# Proteome of zinc-limited Mycobacterium smegmatis complemented with the alternative ribosomal protein operon [1-400 of 3603]

Mycobacterium smegmatis mc2155 lacking its alternative ribosomal protein (altRP) operon, with the operon then reintroduced, was grown in chemically defined Sauton's medium without added zinc, and whole-cell lysates were analysed. The altRP operon encodes zinc-independent paralogs of several ribosomal proteins. Bacteria can use these paralogs in place of the zinc-binding forms when zinc is scarce.

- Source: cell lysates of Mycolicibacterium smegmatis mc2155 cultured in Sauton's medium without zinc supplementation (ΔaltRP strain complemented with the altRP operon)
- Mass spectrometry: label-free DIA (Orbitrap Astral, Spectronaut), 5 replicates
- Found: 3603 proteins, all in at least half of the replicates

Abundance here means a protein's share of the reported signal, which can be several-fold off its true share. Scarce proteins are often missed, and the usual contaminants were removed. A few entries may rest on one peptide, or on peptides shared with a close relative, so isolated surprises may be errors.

Gene,Protein name,Abundance (ppm),Detected in
MSMEG_4891,Alkyl hydroperoxide reductase C,32000,5/5
groEL2,Chaperonin GroEL 2,31000,5/5
gapA,Glyceraldehyde-3-phosphate dehydrogenase,21000,5/5
ahpD,Alkyl hydroperoxide reductase AhpD,21000,5/5
groEL1,Chaperonin GroEL 1,17000,5/5
acpM,Meromycolate extension acyl carrier protein,13000,5/5
etfA,"Electron transfer flavoprotein, alpha subunit",13000,5/5
glnA,Glutamine synthetase,11000,5/5
rplL,Large ribosomal subunit protein bL12,10000,5/5
MSMEG_3811,"Universal stress protein family protein, putative",10000,5/5
MSMEG_5732,Monooxygenase,10000,5/5
etfB,Electron transfer flavoprotein subunit beta,9700,5/5
MSMEG_1807,biotin carboxylase,9200,5/5
eno,Enolase,8000,5/5
MSMEG_2079,Alcohol dehydrogenase,7700,5/5
groES,Co-chaperonin GroES,7700,5/5
clpP,ATP-dependent Clp protease proteolytic subunit,7000,5/5
rpsJ,Small ribosomal subunit protein uS10,6500,5/5
sucC,Succinate--CoA ligase [ADP-forming] subunit beta,6500,5/5
MSMEG_1654,Isocitrate dehydrogenase,6400,5/5
tsf,Elongation factor Ts,6200,5/5
dnaK,Chaperone protein DnaK,6200,5/5
rplJ,Large ribosomal subunit protein uL10,6100,5/5
rpsA,Small ribosomal subunit protein bS1,5900,5/5
serA,D-3-phosphoglycerate dehydrogenase,5300,5/5
MSMEG_3620,Luciferase-like domain-containing protein,5000,5/5
tig,Trigger factor,5000,5/5
rpsF,Small ribosomal subunit protein bS6,4900,5/5
hup,DNA-binding protein HupB,4900,5/5
MSMEG_1114,Short chain dehydrogenase,4800,5/5
cspA,Probable cold shock protein A,4700,5/5
MSMEG_1934,ATP-binding protein,4400,5/5
katG1,Catalase-peroxidase 1,4400,5/5
MSMEG_0024,Peptidyl-prolyl cis-trans isomerase,4400,5/5
MSMEG_2027,Nitroreductase,4300,5/5
rplI,Large ribosomal subunit protein bL9,4000,5/5
rplR,Large ribosomal subunit protein uL18,4000,5/5
MSMEG_0702,Monooxygenase,3900,5/5
glyA,Serine hydroxymethyltransferase,3800,5/5
MSMEG_6049,Secreted protein,3800,5/5
rplX,Large ribosomal subunit protein uL24,3800,5/5
rpsE,Small ribosomal subunit protein uS5,3800,5/5
garA,Glycogen accumulation regulator GarA,3800,5/5
rpoA,DNA-directed RNA polymerase subunit alpha,3700,5/5
nusG,Transcription termination/antitermination protein NusG,3500,5/5
tal,Transaldolase,3500,5/5
MSMEG_3242,Starvation-inducible DNA-binding protein or fine tangled pili major subunit,3400,5/5
wag31,Cell wall synthesis protein Wag31,3400,5/5
MSMEG_2850,Mycobacterial family protein 11 protein,3300,5/5
fumC,Fumarate hydratase class II,3300,5/5
rpsM,Small ribosomal subunit protein uS13,3200,5/5
MSMEG_6783,Integral membrane protein,3100,5/5
MSMEG_5789,Putative thiosulfate sulfurtransferase,3100,5/5
clpB,Chaperone protein ClpB,3100,5/5
MSMEG_4303,Methyltransferase,3100,5/5
ndk,Nucleoside diphosphate kinase,3000,5/5
fadD32,Long-chain-fatty-acid--AMP ligase FadD32,3000,5/5
MSMEG_6753,"Oxidoreductase, short chain dehydrogenase/reductase family protein",3000,5/5
rpsQ,Small ribosomal subunit protein uS17,3000,5/5
rplF,Large ribosomal subunit protein uL6,2900,5/5
rpsD,Small ribosomal subunit protein uS4,2900,5/5
prcB,Proteasome subunit beta,2800,5/5
atpA,ATP synthase subunit alpha,2800,5/5
aceA,Isocitrate lyase,2800,5/5
ahcY,Adenosylhomocysteinase,2800,5/5
pepN,Aminopeptidase N,2700,5/5
acnA,Aconitate hydratase A,2700,5/5
sucB,Dihydrolipoamide acetyltransferase component of pyruvate dehydrogenase complex,2700,5/5
MSMEG_6189,"Transcriptional regulator, Crp/Fnr family protein",2700,5/5
MSMEG_0216,3-hydroxyacyl-CoA dehydrogenase,2700,5/5
MSMEG_5485,Molybdopterin biosynthesis protein,2600,5/5
ilvC,Ketol-acid reductoisomerase (NADP(+)),2600,5/5
rplC,Large ribosomal subunit protein uL3,2600,5/5
rpsI,Small ribosomal subunit protein uS9,2600,5/5
MSMEG_4757,Fatty acid synthase,2600,5/5
tuf,Elongation factor Tu,2500,5/5
MSMEG_0224,O-methyltransferase MdmC,2500,5/5
pyk,Pyruvate kinase,2400,5/5
rplB,Large ribosomal subunit protein uL2,2400,5/5
rplW,Large ribosomal subunit protein uL23,2400,5/5
atpD,ATP synthase subunit beta,2400,5/5
MSMEG_3106,Quinone oxidoreductase,2400,5/5
adk,Adenylate kinase,2300,5/5
MSMEG_6059,IrpA,2300,5/5
MSMEG_2695,35 kDa protein,2300,5/5
pnp,Polyribonucleotide nucleotidyltransferase,2300,5/5
rpoB,DNA-directed RNA polymerase subunit beta,2200,5/5
MSMEG_5696,'Cold-shock' DNA-binding domain protein,2200,5/5
rpsG,Small ribosomal subunit protein uS7,2200,5/5
MSMEG_6747,Oxidoreductase,2200,5/5
MSMEG_6518,Uncharacterized protein MSMEG_6518/MSMEI_6344,2100,5/5
rpmF,Large ribosomal subunit protein bL32,2100,5/5
tkt,Transketolase,2100,5/5
fgd,F420-dependent glucose-6-phosphate dehydrogenase,2100,5/5
polA,DNA polymerase I,2100,5/5
ettA,Energy-dependent translational throttle protein EttA,2000,5/5
MSMEG_2941,NAD dependent epimerase/dehydratase family protein,2000,5/5
MSMEG_4064,Zinc-binding alcohol dehydrogenase,2000,5/5
MSMEG_4533,Sulfate-binding protein,2000,5/5
pgk,Phosphoglycerate kinase,2000,5/5
MSMEG_5183,3-Hydroxyacyl-CoA dehydrogenase,1900,5/5
glcB,Malate synthase G,1900,5/5
rbfA,Ribosome-binding factor A,1900,5/5
purS,Phosphoribosylformylglycinamidine synthase subunit PurS,1900,5/5
MSMEG_6048,Cobalamin synthesis protein/P47K,1800,5/5
MSMEG_1513,Luciferase-like domain-containing protein,1800,5/5
MSMEG_5081,DUF3117 domain-containing protein,1800,5/5
rplN,Large ribosomal subunit protein uL14,1800,5/5
clpC1,ATP-dependent Clp protease ATP-binding subunit ClpC1,1800,5/5
infA,Translation initiation factor IF-1,1800,5/5
MSMEG_1681,Endoribonuclease L-PSP superfamily protein,1800,5/5
pepA,Probable cytosol aminopeptidase,1800,5/5
MSMEG_4351,Oxidoreductase YjgI,1700,5/5
rpsP,Small ribosomal subunit protein bS16,1700,5/5
rplA,Large ribosomal subunit protein uL1,1700,5/5
frr,Ribosome-recycling factor,1700,5/5
MSMEG_5512,Magnesium chelatase,1600,5/5
bpa,Bacterial proteasome activator,1600,5/5
MSMEG_0643,"Extracellular solute-binding protein, family protein 5, putative",1600,5/5
ilvE,Branched-chain-amino-acid aminotransferase,1600,5/5
nusA,Transcription termination/antitermination protein NusA,1600,5/5
rpoC,DNA-directed RNA polymerase subunit beta',1600,5/5
thiO,Glycine oxidase ThiO,1600,5/5
trpC,Indole-3-glycerol phosphate synthase,1600,5/5
MSMEG_3507,Fructose-bisphosphate aldolase class 1,1500,5/5
MSMEG_1813,Propionyl-CoA carboxylase beta chain,1500,5/5
MSMEG_6454,Luciferase-like domain-containing protein,1500,5/5
pgl,6-phosphogluconolactonase,1500,5/5
MSMEG_3908,Thioesterase,1500,5/5
MSMEG_1809,Sulfurtransferase,1500,5/5
rplM,Large ribosomal subunit protein uL13,1400,5/5
MSMEG_5790,Uncharacterized protein MSMEG_5790/MSMEI_5637,1400,5/5
glpK,Glycerol kinase,1400,5/5
MSMEG_6392,Polyketide synthase,1400,5/5
tpx,Thiol peroxidase,1400,5/5
chdC,Coproheme decarboxylase,1400,5/5
MSMEG_5029,Alkanal monooxygenase alpha chain,1400,5/5
rplE,Large ribosomal subunit protein uL5,1400,5/5
MSMEG_6452,[NADP+] succinate-semialdehyde dehydrogenase,1400,5/5
rpsC,Small ribosomal subunit protein uS3,1400,5/5
MSMEG_6859,Oxidoreductase,1400,5/5
rpsT,Small ribosomal subunit protein bS20,1400,5/5
MSMEG_1770,CsbD-like domain-containing protein,1400,5/5
MSMEG_2839,Transcriptional accessory protein,1400,5/5
MSMEG_0919,HBHA-like protein,1300,5/5
rpmC,Large ribosomal subunit protein uL29,1300,5/5
MSMEG_5715,Luciferase-like domain-containing protein,1300,5/5
rpsS,Small ribosomal subunit protein uS19,1300,5/5
infB,Translation initiation factor IF-2,1300,5/5
nrdE1/nrdE2,Ribonucleoside-diphosphate reductase subunit alpha 1,1300,5/5
pyrE,Orotate phosphoribosyltransferase,1300,5/5
purH,Bifunctional purine biosynthesis protein PurH,1300,5/5
sucD,Succinate--CoA ligase,1300,5/5
sodA,Superoxide dismutase [Mn],1300,5/5
purD,Phosphoribosylamine--glycine ligase,1300,5/5
MSMEG_5538,[NADP+] succinate-semialdehyde dehydrogenase,1300,5/5
ppa,Inorganic pyrophosphatase,1200,5/5
serC,Phosphoserine aminotransferase,1200,5/5
MSMEG_5164,Zinc-type alcohol dehydrogenase-like protein,1200,5/5
mIHF,Integration host factor,1200,5/5
purL,Phosphoribosylformylglycinamidine synthase subunit PurL,1200,5/5
MSMEG_2397,"Transcriptional regulatory protein, AsnC family protein",1200,5/5
MSMEG_1950,CsbD family protein,1200,5/5
rplP,Large ribosomal subunit protein uL16,1200,5/5
dapD,"2,3,4,5-tetrahydropyridine-2,6-dicarboxylate N-succinyltransferase",1200,5/5
MSMEG_5680,Glyoxalase family protein,1200,5/5
purE,N5-carboxyaminoimidazole ribonucleotide mutase,1200,5/5
lprG,Lipoarabinomannan carrier protein LprG,1200,5/5
MSMEG_2092,D-aminopeptidase,1200,5/5
trx,Thioredoxin,1100,5/5
kgd,Multifunctional 2-oxoglutarate metabolism enzyme,1100,5/5
rplK,Large ribosomal subunit protein uL11,1100,5/5
fabD,Malonyl CoA-acyl carrier protein transacylase,1100,5/5
upp,Uracil phosphoribosyltransferase,1100,5/5
MSMEG_6565,N-acetyltransferase domain-containing protein,1100,5/5
MSMEG_5635,Kanamycin biosynthetic protein,1100,5/5
zwf,Glucose-6-phosphate 1-dehydrogenase,1100,5/5
MSMEG_2026,Short chain dehydrogenase,1100,5/5
MSMEG_1603,Uncharacterized oxidoreductase MSMEG_1603/MSMEI_1564,1100,5/5
MSMEG_6242,"Alcohol dehydrogenase, iron-containing",1100,5/5
MSMEG_6907,MmcI protein,1100,5/5
MSMEG_3079,Nucleotide-binding protein MSMEG_3079/MSMEI_3001,1100,5/5
argG,Argininosuccinate synthase,1100,5/5
ribE,Riboflavin synthase,1100,5/5
pheT,Phenylalanine--tRNA ligase beta subunit,1100,5/5
gltA,Citrate synthase,1000,5/5
dnaN,Beta sliding clamp,1000,5/5
MSMEG_1735,Dihydrolipoamide dehydrogenase,1000,5/5
trxB,Thioredoxin reductase,1000,5/5
glyS,Glycine--tRNA ligase,1000,5/5
MSMEG_5273,Beta-ketoadipyl CoA thiolase,990,5/5
proC,Pyrroline-5-carboxylate reductase,990,5/5
argS,Arginine--tRNA ligase,980,5/5
rpsH,Small ribosomal subunit protein uS8,970,5/5
MSMEG_0234,Metallopeptidase,970,5/5
sdhA,Succinate dehydrogenase flavoprotein subunit,960,5/5
tpiA,Triosephosphate isomerase,960,5/5
MSMEG_1342,UPF0336 protein MSMEG_1342,960,5/5
MSMEG_6391,Propionyl-CoA carboxylase beta chain,960,5/5
MSMEG_4722,Short-chain dehydrogenase,950,5/5
trpS,Tryptophan--tRNA ligase,930,5/5
MSMEG_2175,Nitrilotriacetate monooxygenase component A,930,5/5
MSMEG_0913,Methoxy mycolic acid synthase 1,930,5/5
mabA,3-oxoacyl-[acyl-carrier-protein] reductase MabA,920,5/5
MSMEG_5827,Glyoxalase family protein,920,5/5
metK,S-adenosylmethionine synthase,910,5/5
MSMEG_6398,Antigen 85-A,900,5/5
eda,2-dehydro-3-deoxy-phosphogluconate aldolase,880,5/5
MSMEG_4753,thioredoxin-dependent peroxiredoxin,870,5/5
MSMEG_5837,Glutathione peroxidase,860,5/5
MSMEG_1957,Hydrolase,860,5/5
MSMEG_2111,Secreted chorismate mutase,860,5/5
MSMEG_3903,Low molecular weight antigen MTB12,860,5/5
MSMEG_0464,PN/PL/PM kinase,850,5/5
MSMEG_4709,Enoyl-CoA hydratase,850,5/5
MSMEG_2426,Nitrogen regulatory protein P-II,840,5/5
ychF,Ribosome-binding ATPase YchF,840,5/5
pgi,Glucose-6-phosphate isomerase,840,5/5
MSMEG_1013,ATP-binding protein,840,5/5
inhA,Enoyl-[acyl-carrier-protein] reductase [NADH],840,5/5
argJ,Arginine biosynthesis bifunctional protein ArgJ,830,5/5
alaS,Alanine--tRNA ligase,830,5/5
MSMEG_0559,Conserved domain protein,830,5/5
MSMEG_2033,"Oxidoreductase, zinc-binding dehydrogenase family protein",820,5/5
MSMEG_3059,Esterase,810,5/5
MSMEG_1001,"Acetyltransferase, gnat family protein, putative",810,5/5
MSMEG_1514,Luciferase-like domain-containing protein,800,5/5
MSMEG_1030,Monooxygenase,800,5/5
sufC,FeS assembly ATPase SufC,800,5/5
rdgB,dITP/XTP pyrophosphatase,800,5/5
MSMEG_0912,3-hydroxybutyryl-CoA dehydrogenase,790,5/5
ligA,DNA ligase A,790,5/5
MSMEG_3384,Isoflavone reductase,790,5/5
trpA,Tryptophan synthase alpha chain,790,5/5
MSMEG_6353,"Delta3,5-delta2,4-dienoyl-CoA isomerase",780,5/5
rplY,Large ribosomal subunit protein bL25,770,5/5
MSMEG_2688,Antibiotic biosynthesis monooxygenase domain protein,770,5/5
MSMEG_3513,Enhanced intracellular survival protein,760,5/5
MSMEG_2407,Aldo-keto reductase MSMEG_2407/MSMEI_2346,760,5/5
hisG,ATP phosphoribosyltransferase,760,5/5
MSMEG_0372,"Oxidoreductase, short chain dehydrogenase/reductase family protein",760,5/5
MSMEG_3253,SalK,760,5/5
rplT,Large ribosomal subunit protein bL20,750,5/5
MSMEG_2408,Aldo-keto reductase MSMEG_2408/MSMEI_2347,750,5/5
MSMEG_4242,Transcriptional regulatory protein,740,5/5
MSMEG_6257,Aspartokinase,740,5/5
MSMEG_1108,"Hydrolase, alpha/beta fold family protein",730,5/5
argD,Acetylornithine aminotransferase,730,5/5
pheS,Phenylalanine--tRNA ligase alpha subunit,720,5/5
MSMEG_6286,Putative aminotransferase MSMEG_6286/MSMEI_6121,710,5/5
aroG,Phospho-2-dehydro-3-deoxyheptonate aldolase AroG,710,5/5
MSMEG_5002,Endonuclease GajA/Old nuclease/RecF-like AAA domain-containing protein,710,5/5
guaB,Inosine-5'-monophosphate dehydrogenase,710,5/5
aceE,Pyruvate dehydrogenase E1 component,710,5/5
atpFH,ATP synthase subunit b-delta,710,5/5
trpB,Tryptophan synthase beta chain,710,5/5
lysS,Lysine--tRNA ligase,700,5/5
MSMEG_4494,Cytidine deaminase,700,5/5
MSMEG_5196,Fasciclin domain protein,700,5/5
recA,Protein RecA,700,5/5
MSMEG_2641,Enoyl-CoA hydratase,700,5/5
MSMEG_2528,Glycerate kinase,690,5/5
MSMEG_1165,Nucleotide-binding protein MSMEG_1165,690,5/5
MSMEG_5664,Peptidyl-prolyl cis-trans isomerase,690,5/5
atpG,ATP synthase gamma chain,690,5/5
hisS,Histidine--tRNA ligase,680,5/5
MSMEG_1680,Fimbrial assembly protein FimA,680,5/5
rpsB,Small ribosomal subunit protein uS2,680,5/5
MSMEG_3247,Branched-chain amino acid ABC transporter substrate-binding protein,680,5/5
MSMEG_4688,Uncharacterized protein,680,5/5
pyrR,Bifunctional protein PyrR,670,5/5
MSMEG_5048,EcsC protein family protein,670,5/5
leuS,Leucine--tRNA ligase,670,5/5
MSMEG_2421,OsmC-like protein,670,5/5
mpa,Proteasome-associated ATPase,670,5/5
MSMEG_1516,Thioredoxin reductase,660,5/5
lpdA,Dihydrolipoyl dehydrogenase,660,5/5
MSMEG_1341,MaoC family protein,660,5/5
add,Adenosine deaminase,660,5/5
MSMEG_1265,SIR2-like domain-containing protein,660,5/5
MSMEG_6858,Epoxide hydrolase 1,660,5/5
rpsO,Small ribosomal subunit protein uS15,660,5/5
MSMEG_3012,Acetyl-CoA acetyltransferases,660,5/5
sufD,FeS assembly protein SufD,660,5/5
greA,Transcription elongation factor GreA,650,5/5
argH,Argininosuccinate lyase,640,5/5
pyc,Pyruvate carboxylase,640,5/5
MSMEG_2731,Uncharacterized protein MSMEG_2731/MSMEI_2664,640,5/5
MSMEG_1755,"Anti-sigm factor, ChrR",640,4/5
pat,Aromatic amino acid aminotransferase,640,5/5
hemL,"Glutamate-1-semialdehyde 2,1-aminomutase",640,5/5
MSMEG_3058,Lipoprotein,640,5/5
MSMEG_4920,Probable acetyl-CoA acetyltransferase,630,5/5
gltX,Glutamate--tRNA ligase,630,5/5
rpsL,Small ribosomal subunit protein uS12,630,5/5
xylB,Xylulose kinase,630,5/5
MSMEG_2771,Trk system potassium uptake protein TrkA,620,5/5
guaB1,GMP reductase,620,5/5
aspS,Aspartate--tRNA(Asp/Asn) ligase,610,5/5
MSMEG_6630,Uncharacterized protein MSMEG_6630,610,5/5
rpsN,Small ribosomal subunit protein uS14A,610,5/5
folD,Bifunctional protein FolD,610,5/5
MSMEG_1947,Glutaredoxin domain-containing protein,610,5/5
MSMEG_4631,DUF937 domain-containing protein,610,5/5
mmsA,methylmalonate-semialdehyde dehydrogenase (CoA acylating),610,5/5
dapA,4-hydroxy-tetrahydrodipicolinate synthase,610,5/5
trpD,Anthranilate phosphoribosyltransferase,600,5/5
rpmI,Large ribosomal subunit protein bL35,600,4/5
MSMEG_1419,Mitomycin antibiotics/polyketide fumonisin biosynthesis protein,600,5/5
MSMEG_3080,Putative gluconeogenesis factor,600,5/5
MSMEG_4272,HesB/YadR/YfhF family protein,600,5/5
MSMEG_0002,"6-phosphogluconate dehydrogenase, decarboxylating",600,5/5
MSMEG_6941,R3H domain-containing protein,600,5/5
purT,Phosphoribosylglycinamide formyltransferase 2,600,5/5
ndh,NADH:ubiquinone reductase (non-electrogenic),590,5/5
MSMEG_6431,HTH cro/C1-type domain-containing protein,590,5/5
argC,N-acetyl-gamma-glutamyl-phosphate reductase,590,5/5
MSMEG_4141,Luciferase-like domain-containing protein,590,5/5
dapB,4-hydroxy-tetrahydrodipicolinate reductase,590,5/5
gatA,Glutamyl-tRNA(Gln) amidotransferase subunit A,580,5/5
gcvP,Glycine dehydrogenase (decarboxylating),580,5/5
rplO,Large ribosomal subunit protein uL15,580,5/5
MSMEG_1574,Glutamate decarboxylase,580,5/5
MSMEG_1996,"N5,N10-methylenetetrahydromethanopterin reductase-related protein",580,5/5
gcvH,Glycine cleavage system H protein,580,5/5
glpX,"Fructose-1,6-bisphosphatase",570,5/5
uvrB,UvrABC system protein B,570,5/5
murF,UDP-N-acetylmuramoyl-tripeptide--D-alanyl-D-alanine ligase,570,5/5
gpmA,"2,3-bisphosphoglycerate-dependent phosphoglycerate mutase",570,5/5
pdxT,Pyridoxal 5'-phosphate synthase subunit PdxT,570,5/5
pyrC,Dihydroorotase,570,5/5
MSMEG_4306,C4-type zinc ribbon domain-containing protein,570,5/5
MSMEG_5676,citrate synthase (unknown stereospecificity),570,5/5
MSMEG_5058,"ABC transporter, ATP-binding protein SugC",560,5/5
rplQ,Large ribosomal subunit protein bL17,560,5/5
rpmA,Large ribosomal subunit protein bL27,560,5/5
MSMEG_2750,Iron-dependent repressor IdeR,560,5/5
MSMEG_3246,Response regulator,550,5/5
MSMEG_5830,29 kDa antigen Cfp29,550,5/5
prrA,DNA-binding response regulator PrrA,540,5/5
MSMEG_4906,ThiS family protein,540,5/5
bfr,Bacterioferritin,540,5/5
MSMEG_2940,Probable transcriptional regulatory protein MSMEG_2940/MSMEI_2866,540,5/5
MSMEG_1046,"ABC-type molybdenum transport system, ATPase component",540,5/5
MSMEG_3235,"ABC-type amino acid transport system, secreted component",540,5/5
MSMEG_0741,Luciferase-like domain-containing protein,540,5/5
moxR,"ATPase, MoxR family protein",530,5/5
MSMEG_4633,"Peptidase S9, prolyl oligopeptidase",530,5/5
MSMEG_5734,Alpha-methylacyl-CoA racemase,530,5/5
priA,Phosphoribosyl isomerase A,530,5/5
cobA,Uroporphyrin-III C-methyltransferase,530,5/5
gcvT,Aminomethyltransferase,530,5/5
MSMEG_2667,"HpcH/HpaI aldolase/citrate lyase family protein, putative",530,5/5
rplD,Large ribosomal subunit protein uL4,530,5/5
MSMEG_1340,UPF0336 protein MSMEG_1340,520,5/5
hisF,Imidazole glycerol phosphate synthase subunit HisF,520,5/5
MSMEG_1834,Phosphomannomutase/phosphoglucomutase,520,5/5
purK,N5-carboxyaminoimidazole ribonucleotide synthase,510,5/5
ppc,Phosphoenolpyruvate carboxylase,510,5/5
hpt,Hypoxanthine phosphoribosyltransferase,510,5/5
purC,Phosphoribosylaminoimidazole-succinocarboxamide synthase,510,5/5
MSMEG_6746,"Oxidoreductase, aldo/keto reductase family protein",510,5/5
thrS,Threonine--tRNA ligase,510,5/5
MSMEG_3583,Monooxygenase,510,5/5
gdh,NAD-specific glutamate dehydrogenase,500,5/5
MSMEG_5940,2-keto-4-pentenoate hydratase,500,5/5
MSMEG_0859,"Transcriptional regulator, TetR family protein",500,5/5
sppA,"Signal peptide peptidase SppA, 67K type",500,5/5
MSMEG_4755,Peptidase M20,500,5/5
ilvB,Acetolactate synthase,490,5/5
topA,DNA topoisomerase 1,490,5/5
mshC,L-cysteine:1D-myo-inositol 2-amino-2-deoxy-alpha-D-glucopyranoside ligase,490,5/5
MSMEG_6127,Anti-sigma factor antagonist,490,5/5
MSMEG_0858,Cell division control protein Cdc48,490,5/5
ppk,Polyphosphate kinase,480,5/5
sufB,FeS assembly protein SufB,480,5/5
katG2,Catalase-peroxidase 2,480,5/5
MSMEG_3308,"Universal stress protein family protein, putative",480,5/5
MSMEG_5903,"Oxidoreductase, short chain dehydrogenase/reductase family protein",480,5/5
MSMEG_1684,Primosomal protein,480,5/5
pncB,Nicotinate phosphoribosyltransferase,480,5/5
MSMEG_6755,Isoflavone reductase,480,5/5
MSMEG_1951,Conserved domain protein,470,5/5
atpC,ATP synthase epsilon chain,470,5/5
rpmB,Large ribosomal subunit protein bL28,470,5/5
MSMEG_0964,Pyridoxamine 5'-phosphate oxidase family protein,470,4/5
ispD,2-C-methyl-D-erythritol 4-phosphate cytidylyltransferase,460,5/5
hemB,Delta-aminolevulinic acid dehydratase,460,5/5
MSMEG_5267,Glutaryl-CoA dehydrogenase,450,5/5
glf,UDP-galactopyranose mutase,450,5/5
prcA,Proteasome subunit alpha,450,5/5
MSMEG_5666,DUF2630 domain-containing protein,450,5/5
prfB,Peptide chain release factor 2,450,5/5
MSMEG_3255,"DoxX subfamily protein, putative",450,5/5
metG,Methionine--tRNA ligase,450,5/5
MSMEG_0424,Hsp20/alpha crystallin family protein,450,5/5
MSMEG_5086,Very-long-chain acyl-CoA synthetase,440,5/5
MSMEG_4692,Uncharacterized protein MSMEG_4692/MSMEI_4575,440,5/5
MSMEG_0531,Acyl-CoA dehydrogenase,440,5/5
purA,Adenylosuccinate synthetase,440,5/5

The most abundant proteins are peroxide-defence enzymes (AhpC, AhpD), the GroEL chaperonins, glycolytic enzymes such as GAPDH and enolase, and the meromycolate acyl carrier protein AcpM. Ribosomal proteins such as bL12 and uS10 are also prominent, as expected for a growing bacterium.